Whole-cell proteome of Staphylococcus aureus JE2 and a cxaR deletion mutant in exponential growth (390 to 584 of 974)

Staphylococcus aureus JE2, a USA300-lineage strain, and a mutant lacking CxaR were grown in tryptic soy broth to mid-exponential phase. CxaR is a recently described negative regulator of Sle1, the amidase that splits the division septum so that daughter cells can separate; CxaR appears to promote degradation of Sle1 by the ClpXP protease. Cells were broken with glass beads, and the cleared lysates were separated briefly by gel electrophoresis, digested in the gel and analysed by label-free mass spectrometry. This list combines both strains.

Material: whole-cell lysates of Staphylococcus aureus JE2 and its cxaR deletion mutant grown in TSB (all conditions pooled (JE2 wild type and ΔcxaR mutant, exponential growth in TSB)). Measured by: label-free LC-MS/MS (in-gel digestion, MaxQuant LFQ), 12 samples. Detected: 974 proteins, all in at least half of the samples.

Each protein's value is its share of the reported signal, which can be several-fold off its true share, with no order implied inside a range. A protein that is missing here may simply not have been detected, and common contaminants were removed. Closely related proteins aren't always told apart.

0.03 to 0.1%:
gene,description
atpB,ATP synthase subunit a
dagK,Diacylglycerol kinase
ffh,Signal recognition particle protein
fmt,Methionyl-tRNA formyltransferase
folD,Bifunctional protein FolD
gcvPA,Probable glycine dehydrogenase (decarboxylating) subunit 1
glmU,Bifunctional protein GlmU
gmk,Guanylate kinase
greA,Transcription elongation factor GreA
lyrA,Lysostaphin resistance protein A
murF,UDP-N-acetylmuramoyl-tripeptide--D-alanyl-D-alanine ligase
pcrA,ATP-dependent DNA helicase
prfC,Peptide chain release factor 3
prsA,Foldase protein PrsA
pyc,Pyruvate carboxylase
pyrB,Aspartate carbamoyltransferase catalytic subunit
rbfA,Ribosome-binding factor A
rsmH,Ribosomal RNA small subunit methyltransferase H
sarZ,HTH-type transcriptional regulator SarZ
SAUSA300_0517,Putative TrmH family tRNA/rRNA methyltransferase
SAUSA300_0857,Putative peptidyl-prolyl cis-trans isomerase
SAUSA300_0981,Class I SAM-dependent rRNA methyltransferase
SAUSA300_0982,DUF697 domain-containing protein
SAUSA300_1171,Peptidase M16 C-terminal domain-containing protein
SAUSA300_1318,DegV family protein
SAUSA300_1466,2-oxoisovalerate dehydrogenase subunit alpha
SAUSA300_1554,Uncharacterized protein
SAUSA300_1570,"Peptidase, U32 family"
SAUSA300_1585,THIF-type NAD/FAD binding fold domain-containing protein
SAUSA300_1684,Maebl
SAUSA300_1698,YtxH domain-containing protein
SAUSA300_1793,Calcineurin-like phosphoesterase domain-containing protein
SAUSA300_1800,"Ribosomal large subunit pseudouridine synthase, RluD subfamily"
SAUSA300_2094,EVE domain-containing protein
sdhB,Succinate dehydrogenase iron-sulfur subunit
secG,Protein-export membrane protein SecG
sirA,"Iron compound ABC transporter, iron compound-binding protein SirA"
speG,Spermidine N(1)-acetyltransferase
spoVG,Putative septation protein SpoVG
sufS,Probable cysteine desulfurase
tagH,Teichoic acids export ATP-binding protein TagH
thiD,pyridoxal kinase
thyA,Thymidylate synthase

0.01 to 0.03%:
symbol,protein
accA,Acetyl-coenzyme A carboxylase carboxyl transferase subunit alpha
accB,Biotin carboxyl carrier protein of acetyl-CoA carboxylase
acsA,Putative long chain fatty acid-CoA ligase VraA
adh,Alcohol dehydrogenase
adk,Adenylate kinase
aldA,Putative aldehyde dehydrogenase AldA
alr,Alanine racemase
aroC,Chorismate synthase
atl,Bifunctional autolysin
atpC,ATP synthase epsilon chain
cbf1,Cmp-binding-factor 1
clpB,Chaperone protein ClpB
clpL,ATP-dependent Clp protease ATP-binding subunit ClpL
coaBC,Coenzyme A biosynthesis bifunctional protein CoaBC
crr,PTS system glucose-specific EIIA component
dacA,Diadenylate cyclase
def,Peptide deformylase
deoC,Deoxyribose-phosphate aldolase
dnaA,Chromosomal replication initiator protein DnaA
ebpS,Elastin-binding protein EbpS
ftsY,Signal recognition particle receptor FtsY
fumC,Fumarate hydratase class II
galM,Aldose 1-epimerase
gcvPB,Probable glycine dehydrogenase (decarboxylating) subunit 2
gcvT,Aminomethyltransferase
glcB,PTS system glucoside-specific EIICBA component
glpF,Glycerol uptake facilitator
gltT,Proton/sodium-glutamate symport protein
gpsA,Glycerol-3-phosphate dehydrogenase [NAD(P)+]
groES,Co-chaperonin GroES
grpE,Protein GrpE
guaC,GMP reductase
hemB,Delta-aminolevulinic acid dehydratase
hsdM,site-specific DNA-methyltransferase (adenine-specific)
lipM,Octanoyltransferase LipM
miaB,tRNA-2-methylthio-N(6)-dimethylallyladenosine synthase
mnmA,tRNA-specific 2-thiouridylase MnmA
mnmE,tRNA modification GTPase MnmE
moeA,Molybdopterin molybdenumtransferase
mtnN,5'-methylthioadenosine/S-adenosylhomocysteine nucleosidase
murE,UDP-N-acetylmuramoyl-L-alanyl-D-glutamate--L-lysine ligase
mutS,DNA mismatch repair protein MutS
ndk,Nucleoside diphosphate kinase
nuc,Thermonuclease
nusB,Transcription antitermination protein NusB
odhA,2-oxoglutarate dehydrogenase E1 component
odhB,Dihydrolipoyllysine-residue succinyltransferase component of 2-oxoglutarate dehydrogenase complex
panC,Pantothenate synthetase
parE,DNA topoisomerase 4 subunit B
pbpA,Penicillin-binding protein 1
pckA,Phosphoenolpyruvate carboxykinase (ATP)
pdp,Pyrimidine-nucleoside phosphorylase
pepT,Peptidase T
pgsA,CDP-diacylglycerol--glycerol-3-phosphate 3-phosphatidyltransferase
phoH,PhoH-like protein
polA,DNA polymerase I
purC,Phosphoribosylaminoimidazole-succinocarboxamide synthase
purF,Amidophosphoribosyltransferase
purH,Bifunctional purine biosynthesis protein PurH
purK,N5-carboxyaminoimidazole ribonucleotide synthase
purL,Phosphoribosylformylglycinamidine synthase subunit PurL
purM,Phosphoribosylformylglycinamidine cyclo-ligase
pyrE,Orotate phosphoribosyltransferase
pyrR,Bifunctional protein PyrR
ribF,Riboflavin biosynthesis protein
ribH,"6,7-dimethyl-8-ribityllumazine synthase"
rocD,Ornithine aminotransferase
rpoY,DNA-directed RNA polymerase subunit epsilon
rsmA,Ribosomal RNA small subunit methyltransferase A
ruvB,Holliday junction branch migration complex subunit RuvB
saeR,Response regulator SaeR
saeS,Histidine protein kinase SaeS
SAUSA300_0042,Transcriptional regulator
SAUSA300_0070,Putative lysophospholipase
SAUSA300_0089,tRNA-dihydrouridine synthase
SAUSA300_0107,Na/Pi cotransporter family protein
SAUSA300_0173,DUF4242 domain-containing protein
SAUSA300_0372,Putative lipoprotein
SAUSA300_0484,RNA-binding S4 domain-containing protein
SAUSA300_0512,PIN domain protein
SAUSA300_0544,"Hydrolase, haloacid dehalogenase-like family"
SAUSA300_0574,phosphomevalonate kinase
SAUSA300_0631,Putative nucleoside transporter
SAUSA300_0640,Putative membrane protein
SAUSA300_0687,Putative hemolysin
SAUSA300_0688,"Oxidoreductase, aldo/keto reductase family"
SAUSA300_0692,DoxX family protein
SAUSA300_0712,Amino acid/peptide transporter (Peptide:H+ symporter)
SAUSA300_0733,DegV family protein
SAUSA300_0789,Putative thioredoxin
SAUSA300_0790,Putative arsenate reductase
SAUSA300_0814,Abi family protein
SAUSA300_0841,Type II NADH:quinone oxidoreductase
SAUSA300_0913,Putative membrane protein
SAUSA300_0916,Putative phosphoesterase SAUSA300_0916
SAUSA300_0930,lipoate--protein ligase
SAUSA300_1020,Glycerophosphoryl diester phosphodiesterase family protein
SAUSA300_1090,Pseudouridine synthase
SAUSA300_1160,Uncharacterized protein
SAUSA300_1172,"Peptidase, M16 family"
SAUSA300_1181,TIGR00282 family metallophosphoesterase
SAUSA300_1197,Glutathione peroxidase
SAUSA300_1223,NERD domain-containing protein
SAUSA300_1254,Putative membrane protein
SAUSA300_1261,Putative glutamyl aminopeptidase
SAUSA300_1304,Uncharacterized protein
SAUSA300_1312,"Acetyltransferase, GNAT family"
SAUSA300_1336,Uncharacterized protein
SAUSA300_1359,Polyprenyl synthetase
SAUSA300_1474,Uncharacterized protein
SAUSA300_1534,NfeD-like C-terminal domain-containing protein
SAUSA300_1556,Putative GTP-binding protein
SAUSA300_1557,"Hydrolase, HAD-superfamily, subfamily IIIA"
SAUSA300_1569,"Peptidase, U32 family"
SAUSA300_1654,Uncharacterized peptidase SAUSA300_1654
SAUSA300_1658,DNA methylase adenine-specific domain-containing protein
SAUSA300_1691,Glutamyl-aminopeptidase
SAUSA300_1720,Mannosyl-glycoprotein endo-beta-N-acetylglucosamidase-like domain-containing protein
SAUSA300_1792,YhaN AAA domain-containing protein
SAUSA300_1894,Nicotinate phosphoribosyltransferase
SAUSA300_1899,Isochorismatase-like domain-containing protein
SAUSA300_1909,Thioredoxin family protein
SAUSA300_1910,Putative membrane protein
SAUSA300_1969,"Phi77 ORF011-like protein, phage transcriptional repressor"
SAUSA300_2021,Small ribosomal subunit protein bS1
SAUSA300_2102,Haloacid dehalogenase-like hydrolase
SAUSA300_2255,Monooxygenase family protein
SAUSA300_2269,Uncharacterized protein
SAUSA300_2275,"Oxidoreductase, short chain dehydrogenase/reductase family"
SAUSA300_2299,"Multidrug resistance protein A, drug resistance transporter"
SAUSA300_2313,L-lactate permease
SAUSA300_2327,Pyridoxamine 5-phosphate oxidase putative domain-containing protein
SAUSA300_2394,YdhG-like domain-containing protein
SAUSA300_2418,Carboxymuconolactone decarboxylase-like domain-containing protein
SAUSA300_2473,Alpha/beta hydrolase fold-3 domain-containing protein
SAUSA300_2483,3-hydroxy-3-methylglutaryl coenzyme A reductase
SAUSA300_2505,"Acetyltransferase, GNAT family"
SAUSA300_2518,Uncharacterized hydrolase SAUSA300_2518
SAUSA300_2542,Putative long chain fatty acid-CoA ligase VraA
SAUSA300_2620,UPF0312 protein SAUSA300_2620
scrB,Sucrose-6-phosphate hydrolase
smpB,SsrA-binding protein
srtA,Sortase
tagG,Transport permease protein
topA,DNA topoisomerase 1
tpx,Thiol peroxidase
trkA,Potassium uptake protein
truB,tRNA pseudouridine synthase B
uppS,Isoprenyl transferase
vraR,DNA-binding response regulator
walR,Transcriptional regulatory protein WalR
yidC,Membrane protein insertase YidC